# Rattus norvegicus Kdm5a, [histone H3]-trimethyl-L-lysine(4) demethylase

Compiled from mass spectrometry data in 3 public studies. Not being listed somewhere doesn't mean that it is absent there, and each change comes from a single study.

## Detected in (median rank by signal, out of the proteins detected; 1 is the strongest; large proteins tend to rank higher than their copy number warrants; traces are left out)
* R28 cells | #1900 of 4200 (1 study)
* heart primordium | #4300 of 7200 (1 study)
* primitive heart tube | #4700 of 7100 (1 study)
* INS-1E cells | #5900 of 10000 (1 study)

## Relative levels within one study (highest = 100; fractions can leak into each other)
* fractions of INS-1E cells: nucleus 100, membranes 81, whole 32, cytoplasm 26

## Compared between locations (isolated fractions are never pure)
* membrane fraction vs total lysate, in Rattus norvegicus INS-1E cells: 2.1× higher (n=3)
* nucleus vs total lysate, in Rattus norvegicus INS-1E cells: 3× higher (n=3)